== Phosphosite changes in mouse E14TG2a embryonic stem cells after 24 hours of epiblast-like cell induction (rows 1–164 of 328) ==

Naive mouse E14TG2a embryonic stem cells were induced for 24 hours toward epiblast-like cells, a model of the shift from naive to primed pluripotency. Phosphopeptides from whole-cell lysates were compared with uninduced cells. By this time, changes in a phosphosite's signal can reflect changes in the amount of its protein as well as in its phosphorylation.

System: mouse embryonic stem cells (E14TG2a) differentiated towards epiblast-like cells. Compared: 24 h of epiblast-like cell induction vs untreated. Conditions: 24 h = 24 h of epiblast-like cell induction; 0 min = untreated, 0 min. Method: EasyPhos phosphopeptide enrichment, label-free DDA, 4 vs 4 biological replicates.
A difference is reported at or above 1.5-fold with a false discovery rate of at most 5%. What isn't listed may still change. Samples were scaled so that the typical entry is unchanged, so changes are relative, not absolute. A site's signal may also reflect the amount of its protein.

Of 12522 phosphorylation sites compared, 208 were higher and 120 lower in “24 h” than in “0 min”.

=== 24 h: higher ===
• Rps6 S235 (Small ribosomal subunit protein eS6) [P62754]	250-fold, 4/4 agree
• Pdzd4 S528 (PDZ domain-containing protein 4) [Q9QY39]	57-fold, 4/4 agree
• Dnmt3l S61 (DNA (cytosine-5)-methyltransferase 3-like) [Q9CWR8]	55-fold, 4/4 agree
• Dnmt3a S251 (DNA (cytosine-5)-methyltransferase 3A) [O88508]	41-fold, 4/4 agree
• Dnmt3l S64 (DNA (cytosine-5)-methyltransferase 3-like) [Q9CWR8]	32-fold, 4/4 agree
• Rps6 S236 (Small ribosomal subunit protein eS6) [P62754]	29-fold, 4/4 agree
• Rps6 S240 (Small ribosomal subunit protein eS6) [P62754]	29-fold, 4/4 agree
• Dnmt3b S116 (DNA (cytosine-5)-methyltransferase 3B) [O88509]	27-fold, 4/4 agree
• Znf622 S145 (Cytoplasmic 60S subunit biogenesis factor ZNF622) [Q91VY9]	26-fold, 2/2 agree
• Dnmt3b S39 (DNA (cytosine-5)-methyltransferase 3B) [O88509]	26-fold, 4/4 agree
• Gja1 S364 and/or S365 (Gap junction alpha-1 protein) [P23242]	22-fold, 4/4 agree
• Dnmt3b T53 (DNA (cytosine-5)-methyltransferase 3B) [O88509]	21-fold, 4/4 agree
• Cdc42ep4 S140 (Cdc42 effector protein 4) [Q9JM96]	19-fold, 4/4 agree
• Gja1 S372 and/or S373 (Gap junction alpha-1 protein) [P23242]	17-fold, 4/4 agree
• Slc20a1 S269 (Sodium-dependent phosphate transporter 1) [Q61609]	17-fold, 3/3 agree
• Lrp2 S4467 (Low-density lipoprotein receptor-related protein 2) [A2ARV4]	17-fold, 3/3 agree
• Peg10 S30 (Retrotransposon-derived protein PEG10) [Q7TN75]	17-fold, 4/4 agree
• Fzr1 T32 (Fizzy-related protein homolog) [Q9R1K5]	16-fold, 4/4 agree
• Cdc42ep4 S136 (Cdc42 effector protein 4) [Q9JM96]	15-fold, 4/4 agree
• Znf423 S1062 (Zinc finger protein 423) [Q80TS5]	14-fold, 4/4 agree
• Slc7a7 S19 (Y+L amino acid transporter 1) [Q9Z1K8]	14-fold, 4/4 agree
• Tjp2 S147 (Tight junction protein 2) [Q9Z0U1]	14-fold, 4/4 agree
• Utf1 S174 (Undifferentiated embryonic cell transcription factor 1) [Q6J1H4]	13-fold, 3/3 agree
• Lrp2 S4464 (Low-density lipoprotein receptor-related protein 2) [A2ARV4]	13-fold, 4/4 agree
• Dnmt3b S114 (DNA (cytosine-5)-methyltransferase 3B) [O88509]	12-fold, 4/4 agree
• Rragc S21 (Ras-related GTP-binding protein C) [Q99K70]	12-fold, 4/4 agree
• Atxn2l S683 (Ataxin-2-like protein) [Q7TQH0]	11-fold, 4/4 agree
• Tfe3 S557 (Transcription factor E3) [Q64092]	11-fold, 4/4 agree
• Gja1 S369 (Gap junction alpha-1 protein) [P23242]	11-fold, 4/4 agree
• Utf1 S25 (Undifferentiated embryonic cell transcription factor 1) [Q6J1H4]	11-fold, 4/4 agree
• Gja1 S368 (Gap junction alpha-1 protein) [P23242]	11-fold, 4/4 agree
• Srrt S21 (Serrate RNA effector molecule homolog) [Q99MR6]	10-fold, 4/4 agree
• Utf1 S171 and/or S172 (Undifferentiated embryonic cell transcription factor 1) [Q6J1H4]	10-fold, 3/3 agree
• Znf423 S622 (Zinc finger protein 423) [Q80TS5]	10-fold, 4/4 agree
• Rptor S859 (Regulatory-associated protein of mTOR) [Q8K4Q0]	9.8-fold, 4/4 agree
• Tfe3 S553 (Transcription factor E3) [Q64092]	9.8-fold, 4/4 agree
• Nfatc2 S223 (Nuclear factor of activated T-cells, cytoplasmic 2) [Q60591]	9.7-fold, 4/4 agree
• Nfatc2 S219 (Nuclear factor of activated T-cells, cytoplasmic 2) [Q60591]	9.7-fold, 4/4 agree
• Lmnb1 S17 (Lamin-B1) [P14733]	9.6-fold, 4/4 agree
• Znf423 S612 (Zinc finger protein 423) [Q80TS5]	9.5-fold, 4/4 agree
• Rragc S2 (Ras-related GTP-binding protein C) [Q99K70]	9.1-fold, 4/4 agree
• Utf1 S57 (Undifferentiated embryonic cell transcription factor 1) [Q6J1H4]	9-fold, 4/4 agree
• Znf423 S55 (Zinc finger protein 423) [Q80TS5]	8.9-fold, 4/4 agree
• Caap1 T69 (Caspase activity and apoptosis inhibitor 1) [Q8VDY9]	8.6-fold, 4/4 agree
• Ei24 S326 (Etoposide-induced protein 2.4) [Q61070]	8.4-fold, 4/4 agree
• Foxk1 T422 (Forkhead box protein K1) [P42128]	8.1-fold, 4/4 agree
• Abcc4 T642 (ATP-binding cassette sub-family C member 4) [E9Q236]	8-fold, 3/3 agree
• Macf1 S2077 (Microtubule-actin cross-linking factor 1) [E9PVY8]	7.9-fold, 4/4 agree
• Ei24 S330 (Etoposide-induced protein 2.4) [Q61070]	7.9-fold, 4/4 agree
• Utf1 S12 (Undifferentiated embryonic cell transcription factor 1) [Q6J1H4]	7.9-fold, 4/4 agree
• Utf1 S128 (Undifferentiated embryonic cell transcription factor 1) [Q6J1H4]	7.8-fold, 4/4 agree
• Styxl2 S429 (Serine/threonine/tyrosine-interacting-like protein 2) [Q148W8]	7.8-fold, 4/4 agree
• Grb10 S96 (Growth factor receptor-bound protein 10) [Q60760]	7.7-fold, 4/4 agree
• Grb10 S78 (Growth factor receptor-bound protein 10) [Q60760]	7.5-fold, 4/4 agree
• Hirip3 S96 (HIRA-interacting protein 3) [Q8BLH7]	7.5-fold, 4/4 agree
• Tjp2 S140 (Tight junction protein 2) [Q9Z0U1]	7.3-fold, 4/4 agree
• Klf16 S241 (Krueppel-like factor 16) [P58334]	7.3-fold, 4/4 agree
• Ajuba S129 (LIM domain-containing protein ajuba) [Q91XC0]	7.1-fold, 4/4 agree
• Vcpip1 S756 (Deubiquitinating protein VCPIP1) [Q8CDG3]	7.1-fold, 4/4 agree
• Bcar1 S432 (Breast cancer anti-estrogen resistance protein 1) [Q61140]	7-fold, 4/4 agree
• Bcar1 S438 (Breast cancer anti-estrogen resistance protein 1) [Q61140]	7-fold, 4/4 agree
• Irf3 S131 (Interferon regulatory factor 3) [P70671]	6.8-fold, 4/4 agree
• Polr2a S1833 (DNA-directed RNA polymerase II subunit RPB1) [P08775]	6.7-fold, 4/4 agree
• Utf1 S18 (Undifferentiated embryonic cell transcription factor 1) [Q6J1H4]	6.7-fold, 4/4 agree
• Ranbp10 S361 (Ran-binding protein 10) [Q6VN19]	6.7-fold, 4/4 agree
• Aff4 S831 (AF4/FMR2 family member 4) [Q9ESC8]	6.4-fold, 4/4 agree
• L3mbtl3 S605 (Lethal(3)malignant brain tumor-like protein 3) [Q8BLB7]	6.2-fold, 4/4 agree
• Pkp2 S151 (Plakophilin-2) [Q9CQ73]	6.2-fold, 4/4 agree
• Slc20a1 S273 (Sodium-dependent phosphate transporter 1) [Q61609]	6.2-fold, 4/4 agree
• Gemin5 S1410 (Gem-associated protein 5) [Q8BX17]	6.2-fold, 4/4 agree
• Sall2 S799 (Sal-like protein 2) [Q9QX96]	6.1-fold, 4/4 agree
• Rragc S15 (Ras-related GTP-binding protein C) [Q99K70]	6.1-fold, 4/4 agree
• Trim2 S424 (Tripartite motif-containing protein 2) [Q9ESN6]	5.9-fold, 4/4 agree
• Utf1 S15 (Undifferentiated embryonic cell transcription factor 1) [Q6J1H4]	5.9-fold, 4/4 agree
• Bcar1 S143 (Breast cancer anti-estrogen resistance protein 1) [Q61140]	5.9-fold, 3/3 agree
• Cgnl1 S199 (Cingulin-like protein 1) [Q6AW69]	5.8-fold, 4/4 agree
• Map1b S1781 (Microtubule-associated protein 1B) [P14873]	5.8-fold, 4/4 agree
• Ajuba S272 (LIM domain-containing protein ajuba) [Q91XC0]	5.8-fold, 4/4 agree
• Vps50 S494 (Syndetin) [Q8CI71]	5.7-fold, 4/4 agree
• Tfe3 S545 (Transcription factor E3) [Q64092]	5.7-fold, 4/4 agree
• Palm3 S87 (Paralemmin-3) [A2TJV2]	5.6-fold, 4/4 agree
• Ehbp1 S442 (EH domain-binding protein 1) [Q69ZW3]	5.6-fold, 4/4 agree

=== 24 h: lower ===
• Bclaf1 S263 (Bcl-2-associated transcription factor 1) [Q8K019]	58-fold, 3/3 agree
• Trir S46 (Telomerase RNA component interacting RNase) [Q9D735]	32-fold, 2/2 agree
• Lima1 S735 (LIM domain and actin-binding protein 1) [Q9ERG0]	22-fold, 3/3 agree
• Nkx1-2 S138 and/or S141 (NK1 transcription factor-related protein 2) [P42580]	21-fold, 4/4 agree
• Map2k1 S222 (Dual specificity mitogen-activated protein kinase kinase 1) [P31938]	19-fold, 3/3 agree
• Virma S1578 (Protein virilizer homolog) [A2AIV2]	19-fold, 2/2 agree
• Ankhd1 S105 (Ankyrin repeat and KH domain containing 1) [E9PUR0]	16-fold, 4/4 agree
• Nkx1-2 S135 (NK1 transcription factor-related protein 2) [P42580]	15-fold, 3/3 agree
• Ubr4 S1759 (E3 ubiquitin-protein ligase UBR4) [A2AN08]	14-fold, 4/4 agree
• Klf4 S251 (Krueppel-like factor 4) [Q60793]	14-fold, 4/4 agree
• Atf2 T53 (Cyclic AMP-dependent transcription factor ATF-2) [P16951]	14-fold, 3/3 agree
• Edc4 S486 (Enhancer of mRNA-decapping protein 4) [Q3UJB9]	13-fold, 4/4 agree
• Gigyf2 S651 (GRB10-interacting GYF protein 2) [Q6Y7W8]	13-fold, 3/3 agree
• Plcb3 S542 (1-phosphatidylinositol 4,5-bisphosphate phosphodiesterase beta-3) [P51432]	12-fold, 2/2 agree
• Gkap1 S25 (G kinase-anchoring protein 1) [Q9JMB0]	12-fold, 3/3 agree
• Edc4 S491 (Enhancer of mRNA-decapping protein 4) [Q3UJB9]	12-fold, 2/2 agree
• Asf1a S165 (Histone chaperone ASF1A) [Q9CQE6]	11-fold, 3/3 agree
• Mtf2 S513 (Metal-response element-binding transcription factor 2) [Q02395]	11-fold, 2/2 agree
• Hes1 S12 (Transcription factor HES-1) [P35428]	11-fold, 4/4 agree
• Eps15l1 S241 (Epidermal growth factor receptor substrate 15-like 1) [Q60902]	11-fold, 3/3 agree
• Gkap1 S23 (G kinase-anchoring protein 1) [Q9JMB0]	11-fold, 3/3 agree
• Crtc2 S612 (CREB-regulated transcription coactivator 2) [Q3U182]	10-fold, 3/3 agree
• Stard3nl S218 (STARD3 N-terminal-like protein) [Q9DCI3]	9.8-fold, 2/2 agree
• Cmtr1 S30 (Cap-specific mRNA (nucleoside-2'-O-)-methyltransferase 1) [Q9DBC3]	9.7-fold, 4/4 agree
• Dock7 S452 (Dedicator of cytokinesis protein 7) [Q8R1A4]	9.5-fold, 2/2 agree
• Slc52a3 S266 (Solute carrier family 52, riboflavin transporter, member 3) [Q9D6X5]	9.4-fold, 3/3 agree
• Gkap1 S27 (G kinase-anchoring protein 1) [Q9JMB0]	9.3-fold, 4/4 agree
• Gtpbp1 S6 (GTP-binding protein 1) [O08582]	9.3-fold, 2/2 agree
• Dennd2b S476 and/or T479 (DENN domain-containing protein 2B) [Q924W7]	9.2-fold, 4/4 agree
• Gjb3 S263 (Gap junction beta-3 protein) [P28231]	9.2-fold, 3/3 agree
• Gjb3 S266 (Gap junction beta-3 protein) [P28231]	9.2-fold, 3/3 agree
• Frmd4b S676 (FERM domain-containing protein 4B) [Q920B0]	8.7-fold, 2/2 agree
• Sos1 S1120 (Son of sevenless homolog 1) [Q62245]	8.1-fold, 4/4 agree
• Tbx3 S435 (T-box transcription factor TBX3) [P70324]	8-fold, 3/3 agree
• Slc9a1 S697 (Sodium/hydrogen exchanger 1) [Q61165]	7.7-fold, 4/4 agree
• Llgl1 S992 (Lethal(2) giant larvae protein homolog 1) [Q80Y17]	7.6-fold, 4/4 agree
• Sos1 S1123 (Son of sevenless homolog 1) [Q62245]	7.5-fold, 4/4 agree
• R3hdm1 S142 (R3H domain-containing protein 2) [E9Q9Q2]	6.9-fold, 3/3 agree
• Smtnl2 T96 (Smoothelin-like protein 2) [Q8CI12]	6.7-fold, 4/4 agree
• Smtnl2 S98 (Smoothelin-like protein 2) [Q8CI12]	6.6-fold, 4/4 agree
• Svil S857 (Supervillin) [Q8K4L3]	6.3-fold, 2/2 agree
• Ap3b2 S272 (AP-3 complex subunit beta-2) [Q9JME5]	6.1-fold, 3/3 agree
• Klf2 S247 (Krueppel-like factor 2) [Q60843]	6.1-fold, 4/4 agree
• Spen S1074 (Msx2-interacting protein) [Q62504]	6-fold, 4/4 agree
• Nelfe S115 (Negative elongation factor E) [P19426]	5.9-fold, 4/4 agree
• Eef2k S473 (Eukaryotic elongation factor 2 kinase) [O08796]	5.9-fold, 2/2 agree
• Magi3 S574 (Membrane-associated guanylate kinase, WW and PDZ domain-containing protein 3) [Q9EQJ9]	5.7-fold, 4/4 agree
• Elf3 S235 (ETS-related transcription factor Elf-3) [Q3UPW2]	5.6-fold, 3/3 agree
• Reps1 S482 (RalBP1-associated Eps domain-containing protein 1) [O54916]	5.6-fold, 2/2 agree
• Lima1 S367 (LIM domain and actin-binding protein 1) [Q9ERG0]	5.3-fold, 2/2 agree
• Cttn S405 (Src substrate cortactin) [Q60598]	5.2-fold, 4/4 agree
• Nhsl3 S838 (NHS-like protein 3) [A2A7S8]	5.2-fold, 4/4 agree
• Elf3 S232 (ETS-related transcription factor Elf-3) [Q3UPW2]	5.1-fold, 4/4 agree
• Prkd2 S206 (Serine/threonine-protein kinase D2) [Q8BZ03]	5-fold, 3/3 agree
• Snx17 S437 and/or S440 (Sorting nexin-17) [Q8BVL3]	4.9-fold, 3/3 agree
• Psmd11 S14 (26S proteasome non-ATPase regulatory subunit 11) [Q8BG32]	4.9-fold, 2/2 agree
• Apc T2016 and/or S2021 (Adenomatous polyposis coli protein) [Q61315]	4.9-fold, 4/4 agree
• Map4k4 S556 (Mitogen-activated protein kinase kinase kinase kinase 4) [P97820]	4.9-fold, 4/4 agree
• Prrc2b S1007 (Protein PRRC2B) [Q7TPM1]	4.9-fold, 4/4 agree
• Jcad S754 (Junctional cadherin 5-associated protein) [Q5DTX6]	4.9-fold, 2/2 agree
• Ncoa3 S847 (Nuclear receptor coactivator 3) [O09000]	4.8-fold, 4/4 agree
• Eif3c S907 (Eukaryotic translation initiation factor 3 subunit C) [Q8R1B4]	4.8-fold, 4/4 agree
• Arhgap42 S704 (Rho GTPase-activating protein 42) [B2RQE8]	4.7-fold, 4/4 agree
• Eme1 S12 (Structure-specific endonuclease subunit EME1) [Q8BJW7]	4.7-fold, 4/4 agree
• Cry1 S588 (Cryptochrome-1) [P97784]	4.7-fold, 4/4 agree
• Tmem51 S156 (Transmembrane protein 51) [Q99LG1]	4.6-fold, 4/4 agree
• Slc2a3 S482 (Solute carrier family 2, facilitated glucose transporter member 3) [P32037]	4.6-fold, 4/4 agree
• Nanog S40 (Homeobox protein NANOG) [Q80Z64-2]	4.5-fold, 4/4 agree
• Fbxo15 S99 (F-box only protein 15) [Q9QZN0]	4.3-fold, 3/3 agree
• Ccdc88c S1575 (Protein Daple) [Q6VGS5]	4.3-fold, 4/4 agree
• Jakmip1 S382 (Janus kinase and microtubule-interacting protein 1) [Q8BVL9]	4.2-fold, 4/4 agree
• Gjc1 S326 (Gap junction gamma-1 protein) [P28229]	4.1-fold, 4/4 agree
• Pycard S193 (Apoptosis-associated speck-like protein containing a CARD) [Q9EPB4]	4-fold, 4/4 agree
• Csrp1 S192 (Cysteine and glycine-rich protein 1) [P97315]	4-fold, 4/4 agree
• H1-2 S2 (Histone H1.2) [P15864]	4-fold, 4/4 agree
• Aff1 S183 (AF4/FMR2 family member 1) [O88573]	4-fold, 4/4 agree
• Rab11fip5 S307 (Rab11 family-interacting protein 5) [Q8R361]	3.9-fold, 4/4 agree
• Rab11fip5 S530 (Rab11 family-interacting protein 5) [Q8R361]	3.9-fold, 4/4 agree
• Alpk3 S1628 (Alpha-protein kinase 3) [Q924C5]	3.9-fold, 4/4 agree
• Ablim1 S738 (Actin-binding LIM protein 1) [Q8K4G5]	3.8-fold, 2/2 agree
• Nhsl3 S842 (NHS-like protein 3) [A2A7S8]	3.8-fold, 4/4 agree
• Cdkn1a S78 (Cyclin-dependent kinase inhibitor 1) [P39689]	3.8-fold, 4/4 agree

Sites on the de novo DNA methyltransferases DNMT3A and DNMT3B and on their cofactor DNMT3L rise sharply, as does connexin 43 (Gja1). These proteins are induced as cells leave naive pluripotency. Sites on the naive-associated factors KLF4 and NANOG fall, and NKX1-2 sites also decrease, likely reflecting lower protein levels in part.